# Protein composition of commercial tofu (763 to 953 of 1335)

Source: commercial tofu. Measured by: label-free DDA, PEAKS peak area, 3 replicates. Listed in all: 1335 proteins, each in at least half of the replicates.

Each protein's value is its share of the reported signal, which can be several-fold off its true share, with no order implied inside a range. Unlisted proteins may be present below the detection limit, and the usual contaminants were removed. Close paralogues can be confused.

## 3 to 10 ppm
gene,accession,description
accC-2,O23960,Biotin carboxylase
GLYMA_03G042000,A0A0R0KQV8,phosphoglucomutase (alpha-D-glucose-1 6-bisphosphate-dependent)
GLYMA_04G057600,K7KIC0,Eukaryotic translation initiation factor 3 subunit B
GLYMA_05G043200,A0A0R0JQU1,RRM domain-containing protein
GLYMA_07G114800,K7L170,Uncharacterized protein
GLYMA_10G161600,I1LBK9,PITH domain-containing protein
GLYMA_10G211400,I1LD16,Chorismate synthase
GLYMA_11G120300,I1LJG4,Dolichyl-diphosphooligosaccharide--protein glycosyltransferase 48 kDa subunit
GLYMA_14G061500,A0A0R0GAK0,Uncharacterized protein
GLYMA_16G066200,A0A0R0FV32,Succinate dehydrogenase [ubiquinone] iron-sulfur subunit mitochondrial
GLYMA_17G127100,A0A0R4J5N5,PCI domain-containing protein
GLYMA_17G207100,I1MWP3,Histone H2A
GLYMA_18G076600,A0A368UGI6,FAS1 domain-containing protein
GSTU41,Q9FQE8,Glutathione S-transferase
HGO1,I1LSW3,homogentisate 1 2-dioxygenase
LOC100305775,I1MX60,Glutathione peroxidase
LOC100306258,C6SYN5,inorganic diphosphatase
LOC100499711,C6SVS3,Ferredoxin
LOC100499941,C6SYG6,GPI-anchored protein
LOC100527097,C6T3A2,Bet v I/Major latex protein domain-containing protein
LOC100527275,C6T3U6,Ribosomal protein L19
LOC100779549,I1NB01,MPN domain-containing protein
LOC100782692,I1KP14,Ribonuclease
LOC100784244,I1K072,MI domain-containing protein
LOC100784557,I1LN13,RNA helicase
LOC100785130,I1KAV1,Importin N-terminal domain-containing protein
LOC100785358,I1KVD4,RNA helicase
LOC100785537,K7L7D2,Nitronate monooxygenase domain-containing protein
LOC100785611,C6TNZ4,Ferredoxin
LOC100785660,I1LZI3,Lysine--tRNA ligase
LOC100787663,I1MQ89,phosphopyruvate hydratase
LOC100792107,C6THA0,spermidine synthase
LOC100792174,K7LWP1,60S ribosomal protein L3
LOC100792563,I1KL55,CN hydrolase domain-containing protein
LOC100792657,A0A0R0KKR3,NADP-dependent oxidoreductase domain-containing protein
LOC100793125,K7MHY1,AAA+ ATPase domain-containing protein
LOC100793198,I1LL69,Beta-galactosidase
LOC100794675,I1MFG7,RRM domain-containing protein
LOC100797009,I1L4Z3,RRM domain-containing protein
LOC100798235,I1MPM3,tripeptidyl-peptidase II
LOC100799603,I1KJH7,ATP synthase F1 complex delta/epsilon subunit N-terminal domain-containing protein
LOC100799910,I1JYM9,PUA domain-containing protein
LOC100800509,I1MFI3,Aminomethyltransferase
LOC100800787,I1NC93,EF-hand domain-containing protein
LOC100800861,I1KID0,DEAD-box ATP-dependent RNA helicase 8
LOC100804099,I1L2Y3,AAA+ ATPase domain-containing protein
LOC100804496,I1JR88,AB hydrolase-1 domain-containing protein
LOC100805093,I1KAK6,Pathogen-related protein
LOC100805203,I1JQD9,Eukaryotic translation initiation factor 3 subunit C
LOC100805555,I1LBC8,Mitochondrial Rho GTPase
LOC100806017,K7KZU4,Importin N-terminal domain-containing protein
LOC100806287,I1NBA5,Uncharacterized protein
LOC100806422,I1L6Z9,EGF-like calcium-binding domain-containing protein
LOC100806895,I1MFL4,Plastid lipid-associated protein/fibrillin conserved domain-containing protein
LOC100806917,C6THW5,Cytochrome b-c1 complex subunit Rieske mitochondrial
LOC100807798,I1KWT3,NADP-dependent oxidoreductase domain-containing protein
LOC100807911,I1NJ89,Peptidase M1 leukotriene A4 hydrolase/aminopeptidase C-terminal domain-containing protein
LOC100808133,I1JJI4,Proteasome subunit beta
LOC100808941,I1NAI0,Uncharacterized protein
LOC100810125,K7L5V1,Signal recognition particle subunit SRP72
LOC100811326,I1LZ93,Isopropylmalate dehydrogenase-like domain-containing protein
LOC100811514,I1M9F7,Aspartate aminotransferase
LOC100811797,C6TC72,Eukaryotic translation initiation factor 3 subunit F
LOC100812652,I1J5B4,threonine--tRNA ligase
LOC100814676,I1LH18,Peptidase M20 dimerisation domain-containing protein
LOC100817168,I1JXY2,Glucosidase II subunit alpha
LOC100817424,I1MKC8,Starch synthase chloroplastic/amyloplastic
LOC100817941,I1KQE8,26S proteasome non-ATPase regulatory subunit 1 homolog
LOC100818544,I1LCI1,Chaperonin CPN60-2 mitochondrial
LOC100818990,I1KJ84,dihydropyrimidine dehydrogenase (NADP(+))
LOX1.4,P24095,Seed linoleate 9S-lipoxygenase
PFP-BETA,K7MJC5,Pyrophosphate--fructose 6-phosphate 1-phosphotransferase subunit beta
PIP1-10,A0A0R0LB64,Uncharacterized protein
PRO1,O65809,Profilin-1
rbcL,P27066,Ribulose bisphosphate carboxylase large chain
SOYAP2,I1NBM7,Aspartic proteinase
SRC1,O04132,Protein SRC1

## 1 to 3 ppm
symbol,accession,description
cope1,Q9MAX8,Coatomer subunit epsilon
DRR1,C6SX05,Dirigent protein
GLYMA_01G106200,I1J728,UspA domain-containing protein
GLYMA_02G199700,I1JGK4,UBC core domain-containing protein
GLYMA_03G058400,A0A0R0KRE0,Proteasomal ATPase second OB domain-containing protein
GLYMA_03G090700,K7KDY5,40S ribosomal protein S6
GLYMA_03G121100,I1JMZ7,4-alpha-glucanotransferase
GLYMA_04G226500,I1JYF9,Large ribosomal subunit protein uL6 alpha-beta domain-containing protein
GLYMA_04G233700,A0A0R0KIF2,Importin N-terminal domain-containing protein
GLYMA_05G184100,I1K4Q4,Large ribosomal subunit protein uL6 N-terminal domain-containing protein
GLYMA_05G209200,A0A0R0K5H8,Puromycin-sensitive aminopeptidase
GLYMA_05G245600,A0A0R0K5I7,EF-hand domain-containing protein
GLYMA_07G007100,A0A0R0IXL0,Lipoxygenase
GLYMA_08G115100,I1KSD0,Tubulin alpha chain
GLYMA_08G267400,I1KWZ3,UBC core domain-containing protein
GLYMA_09G137200,A0A0R0I854,tripeptidyl-peptidase II
GLYMA_09G234700,K7LFP0,Vesicle transport v-SNARE N-terminal domain-containing protein
GLYMA_11G122700,I1LJJ4,Uncharacterized protein
GLYMA_13G040500,I1LX80,UBC core domain-containing protein
GLYMA_13G180400,I1M0B5,Thioredoxin domain-containing protein
GLYMA_13G199900,A0A0R0H137,Annexin
GLYMA_13G360200,A0A368UHC1,Coatomer WD associated region domain-containing protein
GLYMA_14G023600,I1M6R4,Uncharacterized protein
GLYMA_14G081700,I1M8K9,Succinate dehydrogenase subunit 5 mitochondrial
GLYMA_14G139600,A0A0R0GJV8,PCI domain-containing protein
GLYMA_15G056800,A0A0R0FWT8,peptidylprolyl isomerase
GLYMA_16G057400,A0A368UI19,AAA+ ATPase domain-containing protein
GLYMA_17G144000,I1MV38,acyl-CoA oxidase
GLYMA_17G159700,A0A0R0FE45,Pyruvate carboxyltransferase domain-containing protein
GLYMA_18G187600,K7MT91,NADP-dependent oxidoreductase domain-containing protein
GLYMA_19G072100,I1N783,Proteasome subunit alpha type
GLYMA_19G182000,I1NA94,Diaminopimelate decarboxylase
GLYMA_19G243300,I1NC77,ER membrane protein complex subunit 2
GLYMA_19G245400,I1NCA0,chitinase
GND,I1N4U1,6-phosphogluconate dehydrogenase decarboxylating
GSTF5,C6SVD7,glutathione transferase
LOC100305381,C6ZJY9,Serine hydroxymethyltransferase
LOC100306559,I1LWI3,Band 7 domain-containing protein
LOC100499862,C6SXI6,40S ribosomal protein S26
LOC100500085,I1N7P3,Ribulose-phosphate 3-epimerase
LOC100527105,K7MQ19,UBC core domain-containing protein
LOC100527559,C6T4P6,Uncharacterized protein
LOC100776812,I1J7M1,Non-specific lipid-transfer protein
LOC100776903,I1JXH8,Aspartyl aminopeptidase
LOC100777103,I1K855,adenine phosphoribosyltransferase
LOC100777195,I1JFL5,Inhibitor I9 domain-containing protein
LOC100777248,I1JW13,Prohibitin
LOC100778091,I1N1X2,RNA helicase
LOC100779390,I1LVC1,Dehydrin
LOC100779446,I1KJ56,Nucleolar protein 56
LOC100779962,I1KEA1,NADP-dependent oxidoreductase domain-containing protein
LOC100780020,I1L0U6,Importin subunit alpha
LOC100783173,I1JZP0,malate dehydrogenase
LOC100784610,C6TLC2,STI1/HOP DP domain-containing protein
LOC100785449,C6TBU9,Uncharacterized protein
LOC100785480,I1M240,Lipoxygenase
LOC100786578,C6TER4,NmrA-like domain-containing protein
LOC100787615,I1M0W1,Dehydrin
LOC100789362,I1LQ46,Coatomer subunit gamma
LOC100789509,C6TDZ0,Glutamate dehydrogenase
LOC100789856,I1NCF0,TOG domain-containing protein
LOC100789900,I1K0L7,transaldolase
LOC100791599,I1MZJ8,DJ-1/PfpI domain-containing protein
LOC100791677,I1LZ51,Diaminopimelate decarboxylase
LOC100792702,I1NF81,Importin N-terminal domain-containing protein
LOC100792879,I1LTQ1,NAD-dependent epimerase/dehydratase domain-containing protein
LOC100794066,I1LM73,UTP--glucose-1-phosphate uridylyltransferase
LOC100794470,I1K096,Nucleolar protein 56
LOC100796183,A0A0R0KK01,Histone H2A
LOC100796995,I1J4I1,Phosphotransferase
LOC100797018,A0A0R4J2Q1,Peptidase A1 domain-containing protein
LOC100797508,I1KH65,Coatomer subunit beta'
LOC100797748,I1JGB5,Eukaryotic translation initiation factor 3 subunit E
LOC100798111,A0A0R0I5G1,valine--tRNA ligase
LOC100798414,A0A0R0J154,Uncharacterized protein
LOC100799217,I1NHP3,Uncharacterized protein
LOC100799842,C6TFE2,Peroxygenase 5
LOC100801514,I1LIN2,BZIP domain-containing protein
LOC100802238,I1JZ45,L-ascorbate peroxidase
LOC100803217,I1MT80,Uncharacterized protein
LOC100803742,I1J4S3,Plastid lipid-associated protein/fibrillin conserved domain-containing protein
LOC100804239,K7M8Y1,Coatomer subunit beta'
LOC100804429,I1MFL2,Pyrophosphate--fructose 6-phosphate 1-phosphotransferase subunit beta
LOC100804985,I1MVH2,Lysosomal Pro-X carboxypeptidase
LOC100805725,K7LI90,Alpha-N-acetylglucosaminidase
LOC100805955,I1NCA1,chitinase
LOC100806152,C6TLE4,DUF6817 domain-containing protein
LOC100807221,I1M138,Peptidase A1 domain-containing protein
LOC100807970,K7MBQ9,glucose-6-phosphate 1-epimerase
LOC100809241,I1MR41,Aminomethyltransferase
LOC100809690,I1JVV8,Glycoside hydrolase family 31 N-terminal domain-containing protein
LOC100810088,I1M442,Aconitate hydratase
LOC100811317,K7KNT9,5-methyltetrahydropteroyltriglutamate--homocysteine S-methyltransferase
LOC100811437,I1JTZ0,Aminopeptidase
LOC100812337,I1JMF6,Enoyl reductase (ER) domain-containing protein
LOC100812757,I1LVZ8,Fibronectin type III-like domain-containing protein
LOC100813087,I1NFH5,Dihydrolipoamide acetyltransferase component of pyruvate dehydrogenase complex
LOC100813454,I1JZH5,Uncharacterized protein
LOC100814417,I1KVR6,Coatomer subunit beta
LOC100814656,K7LRU2,rRNA 2'-O-methyltransferase fibrillarin
LOC100814757,I1KQD8,aspartate-semialdehyde dehydrogenase
LOC100815229,A0A0R0K188,Tryptophan synthase beta chain-like PALP domain-containing protein
LOC100815644,I1KZL9,Mannose-6-phosphate isomerase
LOC100817414,I1KQZ7,5-oxoprolinase
LOC100819124,I1LNY2,Ribosomal protein
LOC102663482,I1KIE8,Short-chain dehydrogenase/reductase
LOC547652,K7MTV5,UBC core domain-containing protein
MCCA,Q42777,"Methylcrotonoyl-CoA carboxylase subunit alpha, mitochondrial"
MFTL,E3NYP7,Mother of flowering locus T-like protein
P49045,P49045,Vacuolar-processing enzyme
PM21,Q9S7N8,Seed maturation protein PM21
sas3,Q14SM9,Asparagine synthetase [glutamine-hydrolyzing]
UGD1,Q96558,UDP-glucose 6-dehydrogenase 1
WIN,Q02243,Wound-induced protein